**HINT2 (HIT domain-containing protein), Cavia porcellus**

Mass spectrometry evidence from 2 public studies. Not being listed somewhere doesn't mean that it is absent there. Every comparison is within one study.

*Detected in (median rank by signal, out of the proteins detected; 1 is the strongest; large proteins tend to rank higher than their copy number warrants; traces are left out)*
  choroid | rank 1900 of 6700 (1 study)
  retina | rank 2800 of 6600 (1 study)
  sclera | rank 2800 of 6100 (1 study)

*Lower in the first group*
  aortic constriction plus isoproterenol heart failure vs sham control [left ventricle free wall of guinea pig hearts]: 1.5× (n=4)